Cdkn1c, Cyclin-dependent kinase inhibitor 1C in Mus musculus

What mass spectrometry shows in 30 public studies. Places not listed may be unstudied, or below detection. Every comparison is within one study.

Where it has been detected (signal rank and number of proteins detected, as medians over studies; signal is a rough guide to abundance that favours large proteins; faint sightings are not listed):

- pancreatic epithelial cells: no. 600 of 5400 (1 study)
- cochlea: no. 430 of 1500 (1 study)
- glomeruli: no. 1200 of 9700 (1 study)
- glomerulus: no. 1000 of 6100 (3 studies, 730 to 2800)
- tail tendon: no. 640 of 2300 (1 study)
- cardiac outflow tract: no. 2100 of 6200 (1 study)
- lens: no. 1500 of 3200 (1 study)
- blood plasma: no. 1400 of 2400 (1 study)
- skeletal muscle: no. 2500 of 6500 (3 studies, 1200 to 4300)
- head: no. 2500 of 5800 (1 study)
- somites: no. 3000 of 7500 (1 study)
- neural stem cells: no. 2700 of 6200 (2 studies, 1900 to 3600)
- posterior presomitic mesoderm: no. 3000 of 7400 (1 study)
- embryo head: no. 3100 of 7400 (1 study)
- calvarial osteoblasts: no. 2600 of 4800 (1 study)
- forepaw: no. 2300 of 3500 (1 study)
- BMA3.1A7 cells: no. 3000 of 5500 (1 study)
- neocortex: no. 3000 of 5100 (1 study)
- anterior presomitic mesoderm: no. 3900 of 7500 (1 study)
- neural progenitor cells: no. 3100 of 4600 (2 studies, 1500 to 4800)
- lung: no. 4200 of 7400 (2 studies, 4000 to 4300)
- kidney glomerulus: no. 4700 of 8800 (1 study)
- embryonic cerebral cortex: no. 4000 of 6200 (2 studies, 3300 to 4700)
- spermatogonia: no. 4700 of 7300 (1 study)
- kidney tubules: no. 4600 of 6600 (1 study)

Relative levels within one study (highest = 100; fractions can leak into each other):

- fractions of neural stem cells: cytosol 100, whole 62, nucleus 19

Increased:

- D-alpha-hydroxybutyrate vs control [activated CD8+ T cells isolated from spleen and lymph nodes of mice]: quantified only in DAHB (n=3)
- neonatal vs normal-hearing adult [cochleae of male BALB/c mice vs cochleae of adult male BALB/c mice]: quantified only in Neonate (n=3)
- anti-THSD7A IgG vs control IgG, in wild-type mice [isolated glomeruli of mice]: 1.6× (n=7)
- early pachytene vs zygotene spermatocytes [sorted male germ cells from mouse testis]: quantified only in Early pachytene (n=3)

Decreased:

- 4 weeks vs 1 week of age [kidney of C57BL/6J mice]: 18× (n=10)
- 4 weeks vs 1 week of age [liver of C57BL/6J mice]: quantified only in 1 week (n=10)
- E15.5 vs E14 [neocortex lysate of CD-1 mice]: 2× (n=3)

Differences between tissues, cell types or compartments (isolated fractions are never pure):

- nucleus vs whole cell input [mouse neural stem cells]: 3.3× lower (n=4)
- nucleus vs cytosol [mouse neural stem cells]: 5.3× lower (n=4)
- somites vs anterior PSM at timepoint 2 [Mus musculus]: 1.7× higher (n=4)